## Berberine bridge enzyme-like 18 (At4g20820), Arabidopsis thaliana

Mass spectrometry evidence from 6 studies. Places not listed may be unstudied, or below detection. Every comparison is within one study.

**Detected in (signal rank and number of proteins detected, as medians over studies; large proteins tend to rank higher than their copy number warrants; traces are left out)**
- seed | no. 2500 of 7800 (1 study)
- seedling | no. 3300 of 6100 (1 study)
- root | no. 5300 of 7600 (3 studies, 2600 to 5400)

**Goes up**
- seeds of Arabidopsis thaliana accession Cvi-0 vs seeds of Arabidopsis thaliana accession Col-0 | Cvi-0 vs Col-0, imbibed seeds, monosomal fraction | 5.8x (n=3)
- seeds of Arabidopsis thaliana accession Cvi-0 vs seeds of Arabidopsis thaliana accession Col-0 | Cvi-0 vs Col-0, imbibed seeds, polysomal fraction | 11x (n=3)